# Homo sapiens Protein-arginine deiminase type-1 (PADI1)

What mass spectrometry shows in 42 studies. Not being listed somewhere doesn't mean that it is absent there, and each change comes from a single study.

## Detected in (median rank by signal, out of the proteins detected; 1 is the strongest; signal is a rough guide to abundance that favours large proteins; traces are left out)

medulla oblongata; #750 of 2900 (1 study)
EGI-1 cells; #1100 of 5800 (1 study)
HPAC cells; #770 of 2400 (3 studies, 750 to 1200)
CFPAC-1 cells; #920 of 2200 (2 studies, 740 to 1100)
SKOV3-IP1 cells; #1600 of 6300 (1 study)
saliva; #710 of 1200 (1 study)
pancreatic cancer cell lines; #1300 of 3500 (1 study)
esophagus; #1000 of 2100 (5 studies, 520 to 1600)
sputum; #1000 of 1900 (2 studies, 980 to 1100)
esophageal epithelium; #1400 of 2500 (1 study)
stratum corneum; #1800 of 3500 (1 study)
skin organoid epidermis; #2600 of 7100 (1 study)
SNU-C5 cells (Homo sapiens with Escherichia coli); #3000 of 9100 (1 study)
tear fluid; #1800 of 3100 (3 studies, 1300 to 2200)
urine; #1600 of 2300 (1 study)
SNU-C5 cells; #3000 of 8000 (1 study)
SW1990 cells; #3400 of 7000 (1 study)
organotypic epidermis; #3600 of 6700 (1 study)
Calu-3 cells (Homo sapiens with Severe acute respiratory syndrome coronavirus 2); #4000 of 7400 (1 study)
SW480 cells; #4300 of 8200 (4 studies, 2100 to 5300)
MCF10A cells; #4400 of 8400 (2 studies, 2300 to 6500)
pancreatic stroma; #3600 of 5300 (1 study)
HaCaT cells (Homo sapiens with Human alphaherpesvirus 1); #4400 of 6600 (1 study)
HT-29 cells; #5400 of 9400 (2 studies, 4500 to 6200)
HaCaT cells; #4600 of 6600 (1 study)

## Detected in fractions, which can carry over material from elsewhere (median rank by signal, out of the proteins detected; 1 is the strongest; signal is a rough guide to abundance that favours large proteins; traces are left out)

salivary pellicle, 3-min pellicle; #94 of 350 (1 study)
SW480 cells, culture medium; #1400 of 5100 (1 study)

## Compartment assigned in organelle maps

cytosol; NCI-H2009 cells

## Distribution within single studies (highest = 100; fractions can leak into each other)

biliary tract cancer cell lines 100, endometrium cancer cell lines 12
HCC1954 cells 100, HCC1937 cells 33, HCC70 cells 22, HCC1569 cells 17, down to SK-BR-3 cells 10
HPAC cells 100, SW1990 cells 12, Panc 10.05 cells 10, AsPC-1 cells 1

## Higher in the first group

cisplatin vs dimethylformamide vehicle, in human A549 lung carcinoma cells: 1.7-fold (n=5)
CD44 siRNA knockdown vs control, in human BT-20 breast cancer cells: 1.3-fold (n=3)
abrocitinib 4 weeks vs before treatment, lesional skin, in skin tape strips from adults with moderate-to-severe atopic dermatitis, abrocitinib arm: 2.2-fold (n=11)
hypoxia vs normoxia, both at pH 6.4, in human SW1222 colorectal cancer cells: 2.8-fold (n=3)
acidic pH 6.4 vs pH 7.4, both in hypoxia, in human SW1222 colorectal cancer cells: 4.1-fold (n=3)

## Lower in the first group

active eosinophilic esophagitis vs controls without active disease, in esophageal biopsies from people: 3-fold (n=15)
Barrett's esophagus vs normal esophagus, in esophageal biopsies from humans: 2.8-fold (n=5)
apical-out suspension culture vs Matrigel culture, both in differentiation medium for 6 days, in human jejunal enteroids derived from adult stem cells: quantified only in Matrigel enteroids (n=4)
500 nM decitabine vs untreated, in human SKOV3-IP1 ovarian cancer cells: 1.5-fold (n=3)
IFNγ priming vs no priming, both infected with EPEC-0 for 2 h, in human SNU-C5 colorectal cancer cells: 1.3-fold (n=2)
SW620 vs SW480 cells, in human SW620 colorectal adenocarcinoma cells vs human SW480 colorectal adenocarcinoma cells: 2.8-fold (n=3)